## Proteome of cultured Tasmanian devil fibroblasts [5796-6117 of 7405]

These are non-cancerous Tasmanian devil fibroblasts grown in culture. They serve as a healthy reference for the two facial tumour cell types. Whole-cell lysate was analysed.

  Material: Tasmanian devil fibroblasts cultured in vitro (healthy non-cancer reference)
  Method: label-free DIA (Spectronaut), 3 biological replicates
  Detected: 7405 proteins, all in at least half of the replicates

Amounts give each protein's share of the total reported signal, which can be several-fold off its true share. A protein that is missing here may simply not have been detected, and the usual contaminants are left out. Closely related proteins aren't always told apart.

| gene | description | amount (ppm) | detected in |
| --- | --- | --- | --- |
| GJA1 | Gap junction protein | 5.7 | 3/3 |
| NATD1 | Protein NATD1 | 5.7 | 3/3 |
| ZMYM3 | Zinc finger MYM-type containing 3 | 5.7 | 3/3 |
| BRAT1 | BRCA1 associated ATM activator 1 | 5.7 | 3/3 |
| C19orf47 | Chromosome 19 open reading frame 47 | 5.6 | 3/3 |
| CARD19 | CARD domain-containing protein | 5.6 | 3/3 |
| TERF2IP | Telomeric repeat-binding factor 2-interacting protein 1 | 5.6 | 3/3 |
| UTP23 | UTP23 small subunit processome component | 5.6 | 3/3 |
| ABHD17B | Abhydrolase domain containing 17B, depalmitoylase | 5.6 | 3/3 |
| TTK | TTK protein kinase | 5.6 | 3/3 |
| DMWD | DM1 locus, WD repeat containing | 5.6 | 3/3 |
| PAG1 | Phosphoprotein membrane anchor with glycosphingolipid microdomains 1 | 5.6 | 3/3 |
| PCF11 | PCF11 cleavage and polyadenylation factor subunit | 5.6 | 3/3 |
| ADCY9 | Adenylate cyclase 9 | 5.6 | 3/3 |
| ADCY6 | Adenylate cyclase type 6 | 5.6 | 3/3 |
| PLEKHM2 | Pleckstrin homology and RUN domain containing M2 | 5.6 | 3/3 |
| UBXN8 | UBX domain-containing protein | 5.6 | 3/3 |
| MADD | MAP kinase-activating death domain protein | 5.6 | 3/3 |
| ZC3H18 | C3H1-type domain-containing protein | 5.6 | 3/3 |
| CA5B | Carbonic anhydrase | 5.6 | 3/3 |
| LOC100927091 | glutathione transferase | 5.6 | 2/3 |
| RRN3 | RRN3 homolog, RNA polymerase I transcription factor | 5.6 | 3/3 |
| LOXL3 | Lysyl oxidase homolog | 5.6 | 3/3 |
| DNTTIP1 | Deoxynucleotidyltransferase terminal-interacting protein 1 | 5.6 | 3/3 |
| LOC100930430 | F-box protein 6 | 5.6 | 3/3 |
| HPDL | 4-hydroxyphenylpyruvate dioxygenase | 5.6 | 3/3 |
| KCNA1 | Potassium voltage-gated channel subfamily A member 1 | 5.6 | 3/3 |
| HMCES | Abasic site processing protein HMCES | 5.6 | 3/3 |
| LYST | Lysosomal trafficking regulator | 5.6 | 3/3 |
| EVI5L | Rab-GAP TBC domain-containing protein | 5.6 | 3/3 |
| RBBP6 | RB binding protein 6, ubiquitin ligase | 5.6 | 3/3 |
| GRPEL2 | GrpE like 2, mitochondrial | 5.6 | 3/3 |
| UBTD2 | Ubiquitin domain containing 2 | 5.6 | 3/3 |
| SENP1 | SUMO specific peptidase 1 | 5.6 | 3/3 |
| CDC42BPA | non-specific serine/threonine protein kinase | 5.6 | 3/3 |
| SDK1 | Sidekick cell adhesion molecule 1 | 5.6 | 3/3 |
| JUP | Junction plakoglobin | 5.6 | 3/3 |
| POLR3E | RNA polymerase III subunit E | 5.6 | 3/3 |
| VWF | von Willebrand factor | 5.6 | 3/3 |
| PKP1 | Plakophilin 1 | 5.5 | 3/3 |
| LOC105749409 | Bcl-2 Bcl-2 homology region 1-3 domain-containing protein | 5.5 | 3/3 |
| CMC2 | COX assembly mitochondrial protein | 5.5 | 3/3 |
| MELK | Maternal embryonic leucine zipper kinase | 5.5 | 3/3 |
| SCRN1 | Secernin 1 | 5.5 | 2/3 |
| RDH10 | Retinol dehydrogenase 10 | 5.5 | 3/3 |
| PANK4 | 4'-phosphopantetheine phosphatase | 5.5 | 3/3 |
| TRAF3IP1 | TRAF3 interacting protein 1 | 5.5 | 3/3 |
| ANGPTL2 | Angiopoietin like 2 | 5.5 | 3/3 |
| PLAT | Plasminogen activator | 5.5 | 3/3 |
| FHIP1B | FHF complex subunit HOOK interacting protein 1B | 5.5 | 3/3 |
| AP5Z1 | Adaptor related protein complex 5 subunit zeta 1 | 5.5 | 3/3 |
| NR2C2 | Nuclear receptor subfamily 2 group C member 2 | 5.5 | 3/3 |
| LOC100924419 | SAM domain-containing protein | 5.5 | 3/3 |
| ADPRM | ADP-ribose/CDP-alcohol diphosphatase, manganese dependent | 5.5 | 3/3 |
| DNAJC16 | DnaJ homolog subfamily C member 16 | 5.5 | 3/3 |
| USP36 | Ubiquitin specific peptidase 36 | 5.5 | 3/3 |
| TTC17 | Tetratricopeptide repeat domain 17 | 5.5 | 3/3 |
| HTATSF1 | RRM domain-containing protein | 5.5 | 3/3 |
| BAG4 | BAG cochaperone 4 | 5.5 | 3/3 |
| LOC100915745 | Cyclin-dependent kinases regulatory subunit | 5.5 | 3/3 |
| KCTD13 | Potassium channel tetramerization domain containing 13 | 5.5 | 3/3 |
| PALD1 | Phosphatase domain containing paladin 1 | 5.5 | 3/3 |
| RCBTB2 | RCC1 and BTB domain containing protein 2 | 5.5 | 3/3 |
| UBAP1 | Ubiquitin associated protein 1 | 5.5 | 3/3 |
| WWTR1 | WW domain containing transcription regulator 1 | 5.5 | 3/3 |
| ATRIP | ATR interacting protein | 5.5 | 3/3 |
| SIAE | Sialic acid acetylesterase | 5.5 | 3/3 |
| KBTBD2 | Kelch repeat and BTB domain containing 2 | 5.5 | 3/3 |
| DUSP14 | Dual specificity phosphatase 14 | 5.5 | 3/3 |
| GPC4 | Glypican 4 | 5.5 | 3/3 |
| RIT1 | Ras like without CAAX 1 | 5.5 | 3/3 |
| MRPS10 | Small ribosomal subunit protein uS10m | 5.5 | 3/3 |
| A0A7N4PB92 | TSC22 domain family member 1 | 5.5 | 3/3 |
| KAT6A | Histone acetyltransferase | 5.5 | 2/3 |
| GPT2 | alanine transaminase | 5.5 | 3/3 |
| ITPKB | Kinase | 5.5 | 3/3 |
| HSD17B6 | Hydroxysteroid 17-beta dehydrogenase 6 | 5.5 | 3/3 |
| PHACTR4 | Phosphatase and actin regulator 4 | 5.5 | 3/3 |
| C2orf49 | Ashwin | 5.5 | 3/3 |
| IL11 | Interleukin 11 | 5.5 | 3/3 |
| FGD6 | FYVE, RhoGEF and PH domain containing 6 | 5.5 | 3/3 |
| URGCP | VLIG-type G domain-containing protein | 5.5 | 3/3 |
| FHOD3 | Formin homology 2 domain containing 3 | 5.4 | 3/3 |
| NUAK1 | NUAK family kinase 1 | 5.4 | 3/3 |
| LOC116422376 | BTB domain-containing protein | 5.4 | 3/3 |
| SCG2 | Secretogranin-2 | 5.4 | 3/3 |
| CTDNEP1 | CTD nuclear envelope phosphatase 1 | 5.4 | 2/3 |
| A0A7N4P7F0 | CASTOR1 N-terminal domain-containing protein | 5.4 | 2/3 |
| TENT4B | Terminal nucleotidyltransferase 4B | 5.4 | 3/3 |
| TRIM3 | RING-type E3 ubiquitin transferase | 5.4 | 3/3 |
| THOC7 | THO complex subunit 7 homolog | 5.4 | 3/3 |
| PIGO | GPI ethanolamine phosphate transferase 3 | 5.4 | 3/3 |
| SUV39H2 | Histone-lysine N-methyltransferase | 5.4 | 3/3 |
| C1orf74 | Chromosome 1 open reading frame 74 | 5.4 | 3/3 |
| FLCN | Folliculin | 5.4 | 3/3 |
| MGAT4B | Alpha-1,3-mannosyl-glycoprotein 4-beta-N-acetylglucosaminyltransferase B | 5.4 | 3/3 |
| TRPM7 | non-specific serine/threonine protein kinase | 5.4 | 3/3 |
| SEMA3C | Semaphorin-3C | 5.4 | 3/3 |
| TM7SF3 | Transmembrane 7 superfamily member 3 | 5.4 | 3/3 |
| BBS1 | Bardet-Biedl syndrome 1 | 5.4 | 3/3 |
| PPP2R3A | Protein phosphatase 2 regulatory subunit B''alpha | 5.4 | 3/3 |
| TECPR2 | Tectonin beta-propeller repeat containing 2 | 5.4 | 3/3 |
| STK10 | non-specific serine/threonine protein kinase | 5.4 | 3/3 |
| TTC30B | Tetratricopeptide repeat protein 30 | 5.4 | 3/3 |
| ADCK1 | AarF domain containing kinase 1 | 5.4 | 3/3 |
| MTHFSD | Methenyltetrahydrofolate synthase domain-containing protein | 5.4 | 3/3 |
| PPT2 | Palmitoyl-protein thioesterase 2 | 5.4 | 3/3 |
| RUFY2 | RUN and FYVE domain containing 2 | 5.4 | 3/3 |
| YIPF1 | Protein YIPF | 5.4 | 3/3 |
| ATXN1L | Ataxin 1 like | 5.4 | 3/3 |
| PAK5 | non-specific serine/threonine protein kinase | 5.4 | 3/3 |
| SRD5A1 | 3-oxo-5-alpha-steroid 4-dehydrogenase | 5.4 | 3/3 |
| SLIT3 | Slit guidance ligand 3 | 5.4 | 3/3 |
| TMBIM4 | Transmembrane BAX inhibitor motif containing 4 | 5.4 | 2/3 |
| IFT140 | Intraflagellar transport 140 | 5.3 | 3/3 |
| FBXO7 | F-box protein 7 | 5.3 | 3/3 |
| NAGPA | EGF-like domain-containing protein | 5.3 | 3/3 |
| SNX16 | Sorting nexin 16 | 5.3 | 3/3 |
| ZNF316 | Zinc finger protein 316 | 5.3 | 3/3 |
| RREB1 | Ras responsive element binding protein 1 | 5.3 | 3/3 |
| GNPTAB | N-acetylglucosamine-1-phosphate transferase subunits alpha and beta | 5.3 | 3/3 |
| EEF2KMT | FAM86 N-terminal domain-containing protein | 5.3 | 3/3 |
| RYBP | RanBP2-type domain-containing protein | 5.3 | 3/3 |
| POLD3 | DNA polymerase delta subunit 3 | 5.3 | 3/3 |
| ABLIM1 | Actin binding LIM protein 1 | 5.3 | 3/3 |
| KNOP1 | Small acidic protein-like domain-containing protein | 5.3 | 3/3 |
| MXRA8 | Matrix remodeling-associated protein 8 | 5.3 | 2/3 |
| MED18 | Mediator of RNA polymerase II transcription subunit 18 | 5.3 | 3/3 |
| CCDC59 | Coiled-coil domain containing 59 | 5.3 | 3/3 |
| HSPA12A | Heat shock protein family A (Hsp70) member 12A | 5.3 | 3/3 |
| PIGQ | Phosphatidylinositol glycan anchor biosynthesis class Q | 5.3 | 3/3 |
| MPG | DNA-3-methyladenine glycosylase II | 5.3 | 3/3 |
| SERPINC1 | Antithrombin-III | 5.3 | 3/3 |
| LOC100928456 | GB1/RHD3-type G domain-containing protein | 5.3 | 3/3 |
| CDC20 | Cell division cycle 20 | 5.3 | 2/3 |
| CIP2A | Cellular inhibitor of PP2A | 5.3 | 3/3 |
| CACNA2D2 | Calcium voltage-gated channel auxiliary subunit alpha2delta 2 | 5.3 | 3/3 |
| WDR41 | WD repeat domain 41 | 5.3 | 3/3 |
| C3H1orf174 | Uncharacterized protein | 5.3 | 3/3 |
| TSC1 | TSC complex subunit 1 | 5.3 | 3/3 |
| ZDHHC21 | Palmitoyltransferase | 5.3 | 3/3 |
| LOC100920151 | Uncharacterized protein | 5.3 | 3/3 |
| HARS2 | histidine--tRNA ligase | 5.3 | 3/3 |
| TTPAL | Alpha tocopherol transfer protein like | 5.3 | 3/3 |
| COL11A1 | Collagen type XI alpha 1 chain | 5.3 | 2/3 |
| KAT7 | histone acetyltransferase | 5.3 | 3/3 |
| A0A7N4NJN8 | Death domain-containing protein | 5.3 | 3/3 |
| PIAS2 | Protein inhibitor of activated STAT 2 | 5.3 | 3/3 |
| RIMOC1 | RAB7A interacting MON1-CCZ1 complex subunit 1 | 5.3 | 3/3 |
| PLEKHG4 | Pleckstrin homology and RhoGEF domain containing G4 | 5.3 | 3/3 |
| LOC100914848 | AIG1-type G domain-containing protein | 5.3 | 3/3 |
| DOCK11 | Dedicator of cytokinesis 11 | 5.3 | 3/3 |
| ZNF503 | Zinc finger protein 503 | 5.3 | 3/3 |
| UQCC3 | Ubiquinol-cytochrome-c reductase complex assembly factor 3 | 5.3 | 3/3 |
| TUBGCP6 | Tubulin gamma complex associated protein 6 | 5.3 | 3/3 |
| AIFM2 | Apoptosis inducing factor mitochondria associated 2 | 5.2 | 3/3 |
| SLC16A7 | Solute carrier family 16 member 7 | 5.2 | 3/3 |
| NDUFAF6 | NADH:ubiquinone oxidoreductase complex assembly factor 6 | 5.2 | 3/3 |
| RIF1 | Replication timing regulatory factor 1 | 5.2 | 3/3 |
| SPTB | Spectrin beta chain | 5.2 | 2/3 |
| WDHD1 | WD repeat and HMG-box DNA binding protein 1 | 5.2 | 3/3 |
| LOC100928248 | Anticodon-binding domain-containing protein | 5.2 | 3/3 |
| ABCB10 | ATP binding cassette subfamily B member 10 | 5.2 | 3/3 |
| BLTP3A | UHRF1 binding protein 1 | 5.2 | 3/3 |
| GRAMD1A | VASt domain-containing protein | 5.2 | 3/3 |
| PTPRS | protein-tyrosine-phosphatase | 5.2 | 3/3 |
| GCA | Grancalcin | 5.2 | 3/3 |
| POLE | DNA polymerase epsilon catalytic subunit | 5.2 | 3/3 |
| LPIN2 | phosphatidate phosphatase | 5.2 | 3/3 |
| ATP7A | P-type Cu(+) transporter | 5.2 | 3/3 |
| BAP1 | ubiquitinyl hydrolase 1 | 5.2 | 3/3 |
| ABRAXAS1 | BRCA1-A complex subunit Abraxas 1 | 5.2 | 3/3 |
| RICTOR | RPTOR independent companion of MTOR complex 2 | 5.2 | 3/3 |
| ENG | ZP domain-containing protein | 5.2 | 3/3 |
| LOC100926318 | DNA-directed RNA polymerases I and III subunit RPAC2 | 5.2 | 3/3 |
| G3VPU0 | MAGE domain-containing protein | 5.2 | 3/3 |
| CCDC106 | Coiled-coil domain containing 106 | 5.2 | 2/3 |
| LRBA | LPS responsive beige-like anchor protein | 5.2 | 3/3 |
| GALNT16 | Polypeptide N-acetylgalactosaminyltransferase | 5.2 | 3/3 |
| ULK3 | Serine/threonine-protein kinase ULK3 | 5.2 | 3/3 |
| MON1A | Vacuolar fusion protein MON1 homolog | 5.2 | 3/3 |
| PRRG1 | Proline rich and Gla domain 1 | 5.2 | 3/3 |
| TMEM106A | Transmembrane protein 106A | 5.2 | 3/3 |
| ZFHX3 | Zinc finger homeobox 3 | 5.2 | 3/3 |
| HELZ | Helicase with zinc finger | 5.2 | 3/3 |
| HOMER3 | Homer scaffold protein 3 | 5.2 | 3/3 |
| A0A7N4PN73 | SCAN box domain-containing protein | 5.2 | 2/3 |
| ZYG11B | Zyg-11 family member B, cell cycle regulator | 5.1 | 3/3 |
| MIB1 | RING-type E3 ubiquitin transferase | 5.1 | 3/3 |
| SOWAHC | Sosondowah ankyrin repeat domain family member C | 5.1 | 3/3 |
| KHDC4 | KH homology domain-containing protein 4 | 5.1 | 3/3 |
| DCAKD | Dephospho-CoA kinase domain containing | 5.1 | 3/3 |
| LOC100918281 | Cytochrome P450 family 27 subfamily A member 1 | 5.1 | 2/3 |
| VCAN | Versican | 5.1 | 3/3 |
| CARNMT1 | Carnosine N-methyltransferase | 5.1 | 3/3 |
| CCNB1 | G2/mitotic-specific cyclin-B1 | 5.1 | 3/3 |
| CEP85 | Centrosomal protein 85 | 5.1 | 2/3 |
| GLRX2 | Glutaredoxin 2 | 5.1 | 3/3 |
| PIK3C2A | Phosphatidylinositol-4-phosphate 3-kinase catalytic subunit type 2 alpha | 5.1 | 3/3 |
| ZNF804A | C2H2-type domain-containing protein | 5.1 | 3/3 |
| MED29 | Mediator of RNA polymerase II transcription subunit 29 | 5.1 | 3/3 |
| CNOT4 | CCR4-NOT transcription complex subunit 4 | 5.1 | 3/3 |
| LOC100933131 | Baculoviral IAP repeat containing 2 | 5.1 | 3/3 |
| GPATCH11 | G patch domain-containing protein 11 | 5.1 | 3/3 |
| ITIH5 | Inter-alpha-trypsin inhibitor heavy chain 5 | 5.1 | 3/3 |
| DNAJC17 | DnaJ heat shock protein family (Hsp40) member C17 | 5.1 | 3/3 |
| JUN | Jun proto-oncogene, AP-1 transcription factor subunit | 5.1 | 3/3 |
| NAF1 | H/ACA ribonucleoprotein complex non-core subunit NAF1 | 5.1 | 3/3 |
| LOC100935099 | N-acetyltransferase domain-containing protein | 5.1 | 3/3 |
| CHMP4A | Charged multivesicular body protein 4A | 5.1 | 3/3 |
| PLEKHA5 | Pleckstrin homology domain containing A5 | 5.1 | 3/3 |
| ALKBH4 | AlkB homolog 4, lysine demethylase | 5.1 | 2/3 |
| RDH12 | Retinol dehydrogenase 12 | 5.1 | 3/3 |
| SHB | SH2 domain containing adaptor protein B | 5 | 3/3 |
| G3VKY6 | GCF C-terminal domain-containing protein | 5 | 3/3 |
| TTYH3 | Protein tweety homolog | 5 | 3/3 |
| TAX1BP1 | Tax1 binding protein 1 | 5 | 3/3 |
| DDX31 | ATP-dependent RNA helicase | 5 | 3/3 |
| CMBL | Carboxymethylenebutenolidase homolog | 5 | 3/3 |
| A0A7N4NTW2 | MICAL like 1 | 5 | 2/3 |
| INTS12 | Integrator complex subunit 12 | 5 | 3/3 |
| SCAP | Sterol regulatory element-binding protein cleavage-activating protein | 5 | 3/3 |
| NOTCH3 | Notch receptor 3 | 5 | 3/3 |
| WDR90 | WD repeat domain 90 | 5 | 3/3 |
| HINT3 | Histidine triad nucleotide binding protein 3 | 5 | 3/3 |
| DUS3L | tRNA-dihydrouridine(47) synthase | 5 | 3/3 |
| TXLNG | Taxilin gamma | 5 | 3/3 |
| MPP7 | MAGUK p55 subfamily member 7 | 5 | 3/3 |
| PIGH | Phosphatidylinositol glycan anchor biosynthesis class H | 5 | 3/3 |
| NEFM | Neurofilament medium chain | 5 | 3/3 |
| CROT | Choline/carnitine acyltransferase domain-containing protein | 5 | 3/3 |
| MED27 | Mediator of RNA polymerase II transcription subunit 27 | 5 | 3/3 |
| PITHD1 | PITH domain containing 1 | 5 | 3/3 |
| GLT1D1 | Glycosyltransferase 1 domain containing 1 | 5 | 3/3 |
| MYO19 | Myosin motor domain-containing protein | 5 | 3/3 |
| SETDB1 | SET domain bifurcated histone lysine methyltransferase 1 | 5 | 3/3 |
| SLC9A3R2 | Na(+)/H(+) exchange regulatory cofactor NHE-RF | 5 | 3/3 |
| TCF20 | Transcription factor 20 | 5 | 3/3 |
| TBC1D7 | TBC1 domain family member 7 | 5 | 3/3 |
| CYB5R4 | Cytochrome b5 reductase 4 | 5 | 3/3 |
| SSH1 | protein-serine/threonine phosphatase | 5 | 3/3 |
| KCNMB1 | Calcium-activated potassium channel subunit beta | 5 | 3/3 |
| OTUD7A | ubiquitinyl hydrolase 1 | 5 | 3/3 |
| HELB | DNA helicase B | 5 | 2/3 |
| PIGN | GPI ethanolamine phosphate transferase 1 | 5 | 3/3 |
| NBEA | Neurobeachin | 5 | 3/3 |
| LMNB1 | Lamin B1 | 5 | 3/3 |
| nd2 | NADH-ubiquinone oxidoreductase chain 2 | 5 | 3/3 |
| ZEB2 | Zinc finger E-box binding homeobox 2 | 5 | 3/3 |
| MRAS | Muscle RAS oncogene homolog | 5 | 2/3 |
| GORAB | RAB6-interacting golgin | 5 | 3/3 |
| OSBPL5 | Oxysterol-binding protein | 5 | 3/3 |
| ST8SIA5 | ST8 alpha-N-acetyl-neuraminide alpha-2,8-sialyltransferase 5 | 4.9 | 3/3 |
| PLXNB1 | Sema domain-containing protein | 4.9 | 2/3 |
| KLHL21 | Kelch-like protein 21 | 4.9 | 3/3 |
| ASH1L | ASH1 like histone lysine methyltransferase | 4.9 | 3/3 |
| DAXX | Death domain-associated protein 6 | 4.9 | 3/3 |
| RTF2 | Replication termination factor 2 | 4.9 | 3/3 |
| ACBD5 | Acyl-CoA-binding domain-containing protein 5 | 4.9 | 3/3 |
| TRAFD1 | TRAF-type zinc finger domain containing 1 | 4.9 | 3/3 |
| ARSA | Arylsulfatase A | 4.9 | 2/3 |
| SLC35D1 | Solute carrier family 35 member D1 | 4.9 | 3/3 |
| P2RY2 | P2Y purinoceptor 2 | 4.9 | 2/3 |
| SEPTIN8 | Septin | 4.9 | 3/3 |
| GTDC1 | Glycosyltransferase-like domain-containing protein 1 | 4.9 | 3/3 |
| CALCOCO1 | Calcium binding and coiled-coil domain 1 | 4.9 | 3/3 |
| DTNBP1 | Dystrobrevin binding protein 1 | 4.9 | 3/3 |
| FBXW9 | F-box and WD repeat domain containing 9 | 4.9 | 2/3 |
| PAIP2 | Poly(A) binding protein interacting protein 2 | 4.9 | 3/3 |
| HSF1 | Heat shock transcription factor 1 | 4.9 | 3/3 |
| ATP8B2 | Phospholipid-transporting ATPase | 4.9 | 3/3 |
| DMXL2 | Dmx like 2 | 4.9 | 3/3 |
| GPR137B | G protein-coupled receptor 137B | 4.9 | 3/3 |
| CXXC5 | CXXC finger protein 5 | 4.9 | 3/3 |
| CDC42EP4 | CDC42 effector protein 4 | 4.9 | 3/3 |
| SEMA4C | Semaphorin 4C | 4.9 | 3/3 |
| PMEPA1 | Prostate transmembrane protein, androgen induced 1 | 4.9 | 2/3 |
| FLRT2 | Fibronectin leucine rich transmembrane protein 2 | 4.9 | 3/3 |
| NCOA3 | Nuclear receptor coactivator | 4.9 | 3/3 |
| ZNF362 | C2H2-type domain-containing protein | 4.9 | 3/3 |
| MTG1 | Mitochondrial GTPase 1 | 4.9 | 3/3 |
| IGSF3 | Immunoglobulin superfamily member 3 | 4.9 | 3/3 |
| SLC29A3 | Solute carrier family 29 member 3 | 4.9 | 3/3 |
| PYGO2 | Pygopus family PHD finger 2 | 4.9 | 3/3 |
| LOC100929391 | BTB domain-containing protein | 4.8 | 3/3 |
| AKAP10 | RGS domain-containing protein | 4.8 | 3/3 |
| MMADHC | Metabolism of cobalamin associated D | 4.8 | 3/3 |
| ADA | Adenosine deaminase | 4.8 | 3/3 |
| TRIM41 | Tripartite motif containing 41 | 4.8 | 3/3 |
| RAB43 | RAB43, member RAS oncogene family | 4.8 | 3/3 |
| ZNF346 | Zinc finger protein 346 | 4.8 | 3/3 |
| NT5DC3 | 5'-nucleotidase domain containing 3 | 4.8 | 3/3 |
| LOC100925261 | Transferrin-like domain-containing protein | 4.8 | 3/3 |
| SOGA1 | Suppressor of glucose, autophagy associated 1 | 4.8 | 3/3 |
| PCDH7 | Protocadherin 7 | 4.8 | 3/3 |
| TMTC2 | dolichyl-phosphate-mannose--protein mannosyltransferase | 4.8 | 3/3 |
| RGCC | Regulator of cell cycle | 4.8 | 3/3 |
| CALHM2 | Calcium homeostasis modulator family member 2 | 4.8 | 3/3 |
| G3VL00 | SH2 domain-containing protein | 4.8 | 3/3 |
| CCDC80 | Coiled-coil domain containing 80 | 4.8 | 3/3 |
| TMEM67 | Transmembrane protein 67 | 4.8 | 3/3 |
| GLMN | Glomulin, FKBP associated protein | 4.8 | 3/3 |
| BCOR | BCL6 corepressor | 4.8 | 3/3 |
| PIAS1 | Protein inhibitor of activated STAT 1 | 4.8 | 3/3 |
| ANKRD40 | Ankyrin repeat domain 40 | 4.8 | 3/3 |
| GTF2H3 | General transcription factor IIH subunit 3 | 4.8 | 3/3 |
| TTC28 | Tetratricopeptide repeat domain 28 | 4.8 | 3/3 |
| YIPF6 | Protein YIPF | 4.8 | 3/3 |
| SDE2 | Replication stress response regulator SDE2 | 4.8 | 3/3 |
| FTO | Alpha-ketoglutarate-dependent dioxygenase FTO | 4.8 | 3/3 |
| MIEF1 | Mitochondrial elongation factor 1 | 4.8 | 3/3 |
| SLC25A19 | Solute carrier family 25 member 19 | 4.8 | 3/3 |
| ACSS3 | propionate--CoA ligase | 4.8 | 3/3 |
| NR3C1 | Glucocorticoid receptor | 4.8 | 3/3 |
| CDH6 | Cadherin 6 | 4.8 | 3/3 |
| AFF4 | AF4/FMR2 family member 4 | 4.8 | 3/3 |
| ANKIB1 | RBR-type E3 ubiquitin transferase | 4.8 | 3/3 |
| IPO11 | Importin-7/11-like TPR repeats domain-containing protein | 4.7 | 3/3 |
| ITGA4 | Integrin subunit alpha 4 | 4.7 | 3/3 |
| NFX1 | Nuclear transcription factor, X-box binding 1 | 4.7 | 3/3 |
| TLK2 | Tousled like kinase 2 | 4.7 | 3/3 |
| TFE3 | Transcription factor binding to IGHM enhancer 3 | 4.7 | 3/3 |